Cricetulus griseus Annexin (Anxa5) [G3I5A4]

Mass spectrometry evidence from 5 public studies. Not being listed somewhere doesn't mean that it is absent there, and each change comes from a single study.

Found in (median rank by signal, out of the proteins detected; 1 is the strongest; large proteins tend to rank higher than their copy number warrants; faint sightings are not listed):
* CHO-K1 cells; #140 of 3700 (4 studies, 130 to 220)
* CHO-K1GS cells; #1400 of 4700 (1 study)

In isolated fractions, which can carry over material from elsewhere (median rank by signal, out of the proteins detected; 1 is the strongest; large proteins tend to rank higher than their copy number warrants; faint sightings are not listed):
* CHO cells, culture medium; #31 of 1400 (1 study)

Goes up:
* non-antibody-producing CHO-K1GS cells grown in shake-flask culture | stationary phase (168 h) vs exponential growth phase (96 h) | 1.6× (n=4)

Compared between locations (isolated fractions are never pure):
* Cricetulus griseus CHO-K1 cells | small extracellular vesicles vs microvesicles, late death phase | quantified only in MV late death (n=2)